# Bacteroides thetaiotaomicron dTDP-glucose 4,6-dehydratase (BT_2016) [Q8A670]

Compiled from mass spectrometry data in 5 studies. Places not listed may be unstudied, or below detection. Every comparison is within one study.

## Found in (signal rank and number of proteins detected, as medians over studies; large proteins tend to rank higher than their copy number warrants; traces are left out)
cultured cells; rank 440 of 1900 (4 studies, 350 to 490)
cultured cells (Bacteroides thetaiotaomicron with Agathobacter rectalis); rank 450 of 2000 (1 study)

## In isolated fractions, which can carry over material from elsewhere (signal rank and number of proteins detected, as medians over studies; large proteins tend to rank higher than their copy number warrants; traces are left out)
cultured cells, membranes; rank 760 of 3200 (1 study)

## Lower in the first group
whole cells of Bacteroides thetaiotaomicron VPI-5482; rokA (glucokinase) deletion vs wild type: 1.8× (n=5)
whole cells of Bacteroides thetaiotaomicron VPI-5482; rokA deletion in ppGpp0 background vs ppGpp0 alone: 1.5× (n=6)